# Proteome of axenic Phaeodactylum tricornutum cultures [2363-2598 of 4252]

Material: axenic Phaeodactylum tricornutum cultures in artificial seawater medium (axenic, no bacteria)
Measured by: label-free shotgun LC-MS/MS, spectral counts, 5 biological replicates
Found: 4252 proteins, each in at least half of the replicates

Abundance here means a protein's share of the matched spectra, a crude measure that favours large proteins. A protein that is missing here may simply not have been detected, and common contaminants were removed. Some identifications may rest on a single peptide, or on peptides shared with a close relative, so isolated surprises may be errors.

| id | protein | share (ppm) | found in |
| --- | --- | --- | --- |
| Phatr3_J11423.p1 |  | 77 | 5/5 |
| Phatr3_J26077.p1 | Predicted protein {ECO:0000313 | 77 | 5/5 |
| Phatr3_J14645.p1 | Predicted protein {ECO:0000313 | 77 | 5/5 |
| Phatr3_J40052.p1 |  | 77 | 5/5 |
| Phatr3_J34631.p1 | Predicted protein {ECO:0000313 | 77 | 5/5 |
| Phatr3_J43729.p1 | Predicted protein {ECO:0000313 | 77 | 5/5 |
| Phatr3_EG01987.p1 |  | 77 | 5/5 |
| Phatr3_J19659.p1 | Iron-containing dehydrogenase {ECO:0000313 | 77 | 5/5 |
| Phatr3_J34531.p1 | Predicted protein {ECO:0000313 | 77 | 5/5 |
| Phatr3_J21744.p1 | Predicted protein {ECO:0000313 | 77 | 5/5 |
| Phatr3_J15536.p1 | Predicted protein {ECO:0000313 | 77 | 5/5 |
| Phatr3_J11940.p1 |  | 77 | 5/5 |
| Phatr3_J48923.p1 | Predicted protein {ECO:0000313 | 77 | 5/5 |
| Phatr3_J19669.p1 | Predicted protein {ECO:0000313 | 77 | 5/5 |
| Phatr3_EG00397.p1 |  | 77 | 5/5 |
| Phatr3_J9342.p1 | Predicted protein {ECO:0000313 | 77 | 5/5 |
| Phatr3_EG01752.p1 |  | 77 | 5/5 |
| Phatr3_J48732.p1 |  | 77 | 5/5 |
| Phatr3_J6606.p1 | Predicted protein {ECO:0000313 | 77 | 5/5 |
| Phatr3_J45376.p1 | Predicted protein {ECO:0000313 | 77 | 5/5 |
| Phatr3_J48859.p1 | Predicted protein {ECO:0000313 | 77 | 5/5 |
| Phatr3_draftJ278.p1 | Predicted protein {ECO:0000313 | 77 | 5/5 |
| Phatr3_EG00715.p1 |  | 77 | 5/5 |
| Phatr3_J46210.p1 | Predicted protein {ECO:0000313 | 77 | 5/5 |
| TPT2 | Triose phosphate/phosphate translocator {ECO:0000313 | 77 | 5/5 |
| Phatr3_J45146.p1 | Predicted protein {ECO:0000313 | 77 | 5/5 |
| Phatr3_J43243.p1 | Predicted protein {ECO:0000313 | 77 | 5/5 |
| Phatr3_EG02470.p1 | Predicted protein {ECO:0000313 | 77 | 5/5 |
| Phatr3_EG00276.p1 |  | 77 | 5/5 |
| Phatr3_J45340.p1 | Predicted protein {ECO:0000313 | 77 | 5/5 |
| Phatr3_EG01333.p1 |  | 77 | 5/5 |
| acpP | Acyl carrier protein | 77 | 5/5 |
| HBRM | Predicted protein {ECO:0000313 | 77 | 5/5 |
| Phatr3_J43551.p1 | Predicted protein {ECO:0000313 | 77 | 5/5 |
| Phatr3_J7679.p1 | Predicted protein {ECO:0000313 | 77 | 5/5 |
| Phatr3_J10100.p1 | Predicted protein {ECO:0000313 | 77 | 5/5 |
| Phatr3_J43872.p1 | Predicted protein {ECO:0000313 | 77 | 5/5 |
| Phatr3_J10902.p1 | Predicted protein {ECO:0000313 | 73 | 5/5 |
| Phatr3_J7810.p1 | Predicted protein {ECO:0000313 | 73 | 5/5 |
| Phatr3_J3334.p1 | Predicted protein {ECO:0000313 | 73 | 5/5 |
| Phatr3_J24783.p1 | Predicted protein {ECO:0000313 | 73 | 5/5 |
| Phatr3_EG00152.p1 |  | 73 | 5/5 |
| Phatr3_J38929.p1 | Predicted protein {ECO:0000313 | 73 | 5/5 |
| Phatr3_J31973.p1 | Predicted protein {ECO:0000313 | 73 | 5/5 |
| Phatr3_J33118.p1 | Predicted protein {ECO:0000313 | 73 | 5/5 |
| Phatr3_J46579.p1 | Predicted protein {ECO:0000313 | 73 | 5/5 |
| TMT | Tocopherol o-methyltransferase {ECO:0000313 | 73 | 5/5 |
| D-LCR | D-lactate dehydrogenase {ECO:0000313 | 73 | 5/5 |
| Phatr3_J32976.p1 | Predicted protein {ECO:0000313 | 73 | 5/5 |
| Phatr3_J37793.p1 | Predicted protein {ECO:0000313 | 73 | 5/5 |
| Phatr3_J43285.p1 | Predicted protein {ECO:0000313 | 73 | 5/5 |
| Phatr3_J35224.p1 | Predicted protein {ECO:0000313 | 73 | 5/5 |
| Phatr3_J20445.p1 | Predicted protein {ECO:0000313 | 73 | 5/5 |
| Phatr3_J50045.p1 |  | 73 | 5/5 |
| Phatr3_J49469.p1 | Predicted protein {ECO:0000313 | 73 | 5/5 |
| RPL20 | 50S ribosomal protein L20 {ECO:0000256 | 73 | 5/5 |
| Phatr3_J26157.p1 | Predicted protein {ECO:0000313 | 73 | 5/5 |
| ERD | Early-response-to-dehydration protein {ECO:0000313 | 73 | 5/5 |
| Phatr3_J1990.p1 | Predicted protein {ECO:0000313 | 73 | 5/5 |
| Phatr3_J10454.p1 | Predicted protein {ECO:0000313 | 73 | 5/5 |
| Phatr3_J47180.p1 | Predicted protein {ECO:0000313 | 73 | 5/5 |
| Phatr3_J32860.p1 | Predicted protein {ECO:0000313 | 73 | 5/5 |
| Phatr3_J39711.p1 | Predicted protein {ECO:0000313 | 73 | 5/5 |
| EPSPSY | 3-phosphoshikimate 1-carboxyvinyltransferase {ECO:0000256 | 73 | 5/5 |
| Phatr3_J46950.p1 | Predicted protein {ECO:0000313 | 73 | 5/5 |
| Phatr3_J9033.p1 | Predicted protein {ECO:0000313 | 73 | 5/5 |
| Phatr3_J43336.p1 | Predicted protein {ECO:0000313 | 73 | 5/5 |
| Phatr3_J44666.p1 | Predicted protein {ECO:0000313 | 73 | 5/5 |
| Phatr3_J35958.p1 | Predicted protein {ECO:0000313 | 73 | 5/5 |
| Phatr3_J43428.p1 | Predicted protein {ECO:0000313 | 73 | 5/5 |
| Phatr3_J51604.p1 | Predicted protein {ECO:0000313 | 73 | 5/5 |
| Phatr3_J9634.p1 | Predicted protein {ECO:0000313 | 73 | 5/5 |
| Phatr3_J28551.p1 |  | 73 | 5/5 |
| Phatr3_J20857.p1 | Predicted protein {ECO:0000313 | 73 | 5/5 |
| Phatr3_J48790.p1 | Predicted protein {ECO:0000313 | 73 | 4/5 |
| Phatr3_J50442.p1 | Predicted protein {ECO:0000313 | 73 | 5/5 |
| psbH | Photosystem II reaction center protein H | 73 | 5/5 |
| Phatr3_J13777.p1 | Predicted protein {ECO:0000313 | 73 | 5/5 |
| Phatr3_J42824.p1 | Predicted protein {ECO:0000313 | 73 | 5/5 |
| Phatr3_J43594.p1 | Predicted protein {ECO:0000313 | 73 | 5/5 |
| Phatr3_J49190.p1 | Predicted protein {ECO:0000313 | 73 | 5/5 |
| Phatr3_J55162.p1 | Predicted protein {ECO:0000313 | 73 | 5/5 |
| H3.3 | Histone H3 {ECO:0000256 | 73 | 5/5 |
| Phatr3_J48508.p1 | Predicted protein {ECO:0000313 | 73 | 5/5 |
| Phatr3_J32759.p1 |  | 73 | 5/5 |
| Phatr3_J48787.p1 | Predicted protein {ECO:0000313 | 73 | 5/5 |
| Phatr3_J44291.p1 | Predicted protein {ECO:0000313 | 73 | 5/5 |
| Phatr3_J36362.p1 | Peptidyl-prolyl cis-trans isomerase {ECO:0000256 | 73 | 5/5 |
| Phatr3_EG00979.p1 |  | 73 | 5/5 |
| HEMF_3 | Coproporphyrinogen oxidase {ECO:0000313 | 73 | 5/5 |
| Phatr3_J47212.p1 | Predicted protein {ECO:0000313 | 73 | 5/5 |
| Phatr3_J9709.p1 | Acyl carrier protein {ECO:0000256 | 73 | 5/5 |
| Phatr3_J38931.p1 | Predicted protein {ECO:0000313 | 73 | 5/5 |
| Phatr3_J21207.p1 | Predicted protein {ECO:0000313 | 73 | 5/5 |
| Phatr3_J44186.p1 | Predicted protein {ECO:0000313 | 73 | 5/5 |
| Phatr3_J46718.p1 |  | 72 | 5/5 |
| Phatr3_draftJ310.p1 | Predicted protein {ECO:0000313 | 72 | 5/5 |
| Phatr3_J33867.p1 | Predicted protein {ECO:0000313 | 72 | 5/5 |
| Phatr3_J42649.p1 | Predicted protein {ECO:0000313 | 72 | 5/5 |
| Phatr3_J50535.p1 | Predicted protein {ECO:0000313 | 72 | 5/5 |
| Phatr3_J55176.p1 | Predicted protein {ECO:0000313 | 72 | 5/5 |
| Phatr3_EG01926.p1 | Predicted protein {ECO:0000313 | 72 | 5/5 |
| Phatr3_J49075.p1 | Predicted protein {ECO:0000313 | 72 | 5/5 |
| Phatr3_J4074.p1 |  | 72 | 5/5 |
| Phatr3_J44084.p1 | Predicted protein {ECO:0000313 | 72 | 5/5 |
| Phatr3_J47426.p1 | Predicted protein {ECO:0000313 | 72 | 5/5 |
| CRTISO3 | Carotenoid isomerase {ECO:0000313 | 72 | 5/5 |
| Phatr3_EG02342.p1 | Predicted protein {ECO:0000313 | 72 | 4/5 |
| Phatr3_J39419.p1 |  | 69 | 5/5 |
| Phatr3_J45140.p1 | Predicted protein {ECO:0000313 | 69 | 5/5 |
| Phatr3_J43224.p1 | Sulfhydryl oxidase {ECO:0000256 | 69 | 5/5 |
| Phatr3_J44327.p1 | Predicted protein {ECO:0000313 | 69 | 5/5 |
| Phatr3_J15355.p1 | Predicted protein {ECO:0000313 | 69 | 5/5 |
| Phatr3_EG02262.p1 | Predicted protein {ECO:0000313 | 69 | 5/5 |
| Phatr3_J10196.p1 | Ribosomal protein L37 {ECO:0000256 | 69 | 5/5 |
| Phatr3_J231.p1 | Predicted protein {ECO:0000313 | 69 | 4/5 |
| Phatr3_J15423.p1 | Predicted protein {ECO:0000313 | 69 | 5/5 |
| Phatr3_J32198.p1 |  | 68 | 5/5 |
| Phatr3_J12313.p1 | Beta-xylosidase {ECO:0000313 | 68 | 5/5 |
| Phatr3_EG02594.p1 | Predicted protein {ECO:0000313 | 68 | 5/5 |
| Phatr3_J17555.p1 | Predicted protein {ECO:0000313 | 68 | 5/5 |
| Phatr3_J46212.p1 | Predicted protein {ECO:0000313 | 68 | 5/5 |
| Phatr3_J35971.p1 | Predicted protein {ECO:0000313 | 68 | 5/5 |
| Phatr3_J44561.p1 | Predicted protein {ECO:0000313 | 68 | 5/5 |
| Phatr3_J11145.p1 |  | 68 | 5/5 |
| Phatr3_J43857.p1 | Predicted protein {ECO:0000313 | 68 | 5/5 |
| Phatr3_J50806.p1 | Predicted protein {ECO:0000313 | 68 | 5/5 |
| Phatr3_J41214.p1 | Anaphase promoting complex subunit 1 {ECO:0000313 | 68 | 4/5 |
| Phatr3_J7755.p1 | Predicted protein {ECO:0000313 | 68 | 5/5 |
| Phatr3_J45308.p1 | Ribokinase {ECO:0000313 | 68 | 5/5 |
| H2A-M2 | Histone H2A {ECO:0000256 | 68 | 5/5 |
| Phatr3_J12614.p1 | Predicted protein {ECO:0000313 | 68 | 5/5 |
| Phatr3_J39894.p1 | Predicted protein {ECO:0000313 | 68 | 5/5 |
| Phatr3_J44584.p1 | Predicted protein {ECO:0000313 | 68 | 5/5 |
| Phatr3_J47562.p1 | Predicted protein {ECO:0000313 | 68 | 5/5 |
| Phatr3_J50303.p1 | Autophagy-related protein {ECO:0000256 | 68 | 5/5 |
| Phatr3_J47797.p1 | Predicted protein {ECO:0000313 | 68 | 5/5 |
| Phatr3_J11016.p1 | Predicted protein {ECO:0000313 | 68 | 5/5 |
| Phatr3_J25334.p1 | Predicted protein {ECO:0000313 | 68 | 5/5 |
| Phatr3_J31927.p1 | Predicted protein {ECO:0000313 | 68 | 5/5 |
| Phatr3_J1690.p1 | Predicted protein {ECO:0000313 | 68 | 5/5 |
| Phatr3_EG02266.p1 | Predicted protein {ECO:0000313 | 68 | 5/5 |
| Phatr3_J49782.p1 | Predicted protein {ECO:0000313 | 68 | 5/5 |
| Phatr3_J42497.p1 | Predicted protein {ECO:0000313 | 68 | 5/5 |
| Phatr3_J44512.p1 | Predicted protein {ECO:0000313 | 68 | 5/5 |
| Phatr3_J49486.p1 | D-glucono-1,5-lactone lactonohydrolase {ECO:0000313 | 68 | 5/5 |
| Phatr3_J22597.p1 | Predicted protein {ECO:0000313 | 68 | 5/5 |
| Phatr3_J228.p1 |  | 68 | 5/5 |
| Phatr3_J45953.p1 | Predicted protein {ECO:0000313 | 68 | 5/5 |
| Phatr3_J7660.p1 | Predicted protein {ECO:0000313 | 68 | 5/5 |
| Phatr3_J54355.p1 | Carboxylyase {ECO:0000313 | 68 | 5/5 |
| Phatr3_J10306.p1 | Predicted protein {ECO:0000313 | 68 | 5/5 |
| Phatr3_J21039.p1 | Predicted protein {ECO:0000313 | 68 | 5/5 |
| Phatr3_J44779.p1 | Predicted protein {ECO:0000313 | 68 | 5/5 |
| ME1 | Predicted protein {ECO:0000313 | 68 | 5/5 |
| Phatr3_EG01442.p1 |  | 68 | 5/5 |
| rpoC2 | DNA-directed RNA polymerase subunit beta'' | 68 | 5/5 |
| Phatr3_J47449.p1 | Predicted protein {ECO:0000313 | 68 | 5/5 |
| NRPS | Non ribosomal peptide synthase {ECO:0000313 | 68 | 5/5 |
| Phatr3_J47890.p1 | Predicted protein {ECO:0000313 | 68 | 5/5 |
| Phatr3_J50592.p1 | Predicted protein {ECO:0000313 | 68 | 5/5 |
| Phatr3_J34672.p1 | Predicted protein {ECO:0000313 | 68 | 5/5 |
| Phatr3_EG02098.p1 | Predicted protein {ECO:0000313 | 68 | 5/5 |
| Phatr3_J43774.p1 | Predicted protein {ECO:0000313 | 68 | 5/5 |
| Phatr3_J9211.p1 | Predicted protein {ECO:0000313 | 68 | 5/5 |
| Phatr3_J40791.p1 | Predicted protein {ECO:0000313 | 68 | 4/5 |
| Phatr3_J17344.p1 | Xanthine/uracil permease {ECO:0000313 | 68 | 5/5 |
| Phatr3_J46953.p1 |  | 68 | 5/5 |
| Phatr3_J38261.p1 | Predicted protein {ECO:0000313 | 68 | 5/5 |
| Phatr3_J8024.p1 | Predicted protein {ECO:0000313 | 64 | 5/5 |
| CDKA2 | Predicted protein {ECO:0000313 | 64 | 5/5 |
| Phatr3_J35625.p1 | Predicted protein {ECO:0000313 | 64 | 5/5 |
| Phatr3_J26035.p1 | Predicted protein {ECO:0000313 | 64 | 5/5 |
| Phatr3_J9554.p1 | Predicted protein {ECO:0000313 | 64 | 5/5 |
| Phatr3_J32132.p1 | Predicted protein {ECO:0000313 | 64 | 5/5 |
| Phatr3_J46728.p1 | Predicted protein {ECO:0000313 | 64 | 5/5 |
| Phatr3_J47226.p1 | Predicted protein {ECO:0000313 | 64 | 5/5 |
| SUFD1 | Predicted protein {ECO:0000313 | 64 | 5/5 |
| Phatr3_J50111.p1 | Predicted protein {ECO:0000313 | 64 | 5/5 |
| Phatr3_J16130.p1 | Predicted protein {ECO:0000313 | 64 | 5/5 |
| FBPC4 | Fructose-1,6-bisphosphatase {ECO:0000313 | 64 | 5/5 |
| Phatr3_J47348.p1 | Predicted protein {ECO:0000313 | 64 | 5/5 |
| PTSLC4-6 | Predicted protein {ECO:0000313 | 64 | 5/5 |
| HUFD1 | Predicted protein {ECO:0000313 | 64 | 5/5 |
| Phatr3_J47833.p1 | Predicted protein {ECO:0000313 | 64 | 5/5 |
| Phatr3_J49738.p1 | Predicted protein {ECO:0000313 | 64 | 5/5 |
| Phatr3_J47408.p1 | Predicted protein {ECO:0000313 | 64 | 5/5 |
| Phatr3_EG01761.p1 |  | 64 | 5/5 |
| Phatr3_J34715.p1 | Predicted protein {ECO:0000313 | 64 | 5/5 |
| Phatr3_J32791.p1 | Predicted protein {ECO:0000313 | 64 | 5/5 |
| Phatr3_J49350.p1 | Predicted protein {ECO:0000313 | 64 | 5/5 |
| Phatr3_J35200.p1 | Predicted protein {ECO:0000313 | 64 | 5/5 |
| Phatr3_J49398.p1 | Predicted protein {ECO:0000313 | 64 | 5/5 |
| Phatr3_J46729.p1 | Predicted protein {ECO:0000313 | 64 | 5/5 |
| Phatr3_J49215.p1 | Predicted protein {ECO:0000313 | 64 | 5/5 |
| rps14 | Small ribosomal subunit protein uS14c | 64 | 5/5 |
| Phatr3_J46750.p1 | Predicted protein {ECO:0000313 | 64 | 4/5 |
| Phatr3_J40783.p1 | Predicted protein {ECO:0000313 | 64 | 5/5 |
| Phatr3_J43334.p1 | Predicted protein {ECO:0000313 | 64 | 5/5 |
| HEMA | Glutamyl-tRNA reductase {ECO:0000256 | 64 | 4/5 |
| Phatr3_EG02597.p1 | Predicted protein {ECO:0000313 | 64 | 5/5 |
| Phatr3_J48381.p1 | Predicted protein {ECO:0000313 | 64 | 5/5 |
| Phatr3_J38642.p1 | Predicted protein {ECO:0000313 | 64 | 5/5 |
| Phatr3_J7961.p1 | Predicted protein {ECO:0000313 | 64 | 5/5 |
| Phatr3_J40996.p1 | Predicted protein {ECO:0000313 | 64 | 5/5 |
| Phatr3_J259.p1 | Predicted protein {ECO:0000313 | 64 | 5/5 |
| Phatr3_EG02216.p1 | Predicted protein {ECO:0000313 | 64 | 5/5 |
| Phatr3_EG01687.p1 |  | 64 | 5/5 |
| Phatr3_J48519.p1 | Predicted protein {ECO:0000313 | 64 | 5/5 |
| Phatr3_J43213.p1 | Predicted protein {ECO:0000313 | 64 | 5/5 |
| Phatr3_J34775.p1 | Predicted protein {ECO:0000313 | 64 | 5/5 |
| Phatr3_EG01804.p1 |  | 64 | 5/5 |
| H3-1C | Histone H3 {ECO:0000256 | 64 | 5/5 |
| Phatr3_J48439.p1 | Predicted protein {ECO:0000313 | 64 | 5/5 |
| Phatr3_J42800.p1 | Predicted protein {ECO:0000313 | 64 | 5/5 |
| Phatr3_J32923.p1 | Predicted protein {ECO:0000313 | 64 | 5/5 |
| Phatr3_J43598.p1 | Predicted protein {ECO:0000313 | 64 | 5/5 |
| Phatr3_J7801.p1 |  | 64 | 5/5 |
| Phatr3_J46157.p1 | Predicted protein {ECO:0000313 | 64 | 5/5 |
| Phatr3_J55046.p1 | DNA binding protein {ECO:0000313 | 64 | 5/5 |
| Phatr3_J11235.p1 | Predicted protein {ECO:0000313 | 64 | 5/5 |
| Phatr3_J46768.p1 | Predicted protein {ECO:0000313 | 64 | 5/5 |
| Phatr3_EG01488.p1 |  | 64 | 5/5 |
| Phatr3_J34896.p1 | Predicted protein {ECO:0000313 | 64 | 5/5 |
| Phatr3_J46470.p1 | Predicted protein {ECO:0000313 | 64 | 5/5 |
| Phatr3_J47936.p1 | Predicted protein {ECO:0000313 | 64 | 5/5 |
| Phatr3_J45319.p1 |  | 64 | 5/5 |
| Phatr3_J47420.p1 |  | 64 | 5/5 |
| Phatr3_J47852.p1 | Predicted protein {ECO:0000313 | 63 | 5/5 |
| Phatr3_EG02591.p1 | Predicted protein {ECO:0000313 | 63 | 5/5 |
| Phatr3_J46394.p1 | Predicted protein {ECO:0000313 | 63 | 5/5 |
| Phatr3_J49182.p1 | Predicted protein {ECO:0000313 | 63 | 5/5 |
| Phatr3_J45119.p1 | Predicted protein {ECO:0000313 | 63 | 5/5 |
| Phatr3_J45403.p1 | Predicted protein {ECO:0000313 | 63 | 5/5 |
| GPI_2 | Glucose-6-phosphate isomerase {ECO:0000256 | 63 | 5/5 |
| Phatr3_EG02002.p1 | Predicted protein {ECO:0000313 | 63 | 5/5 |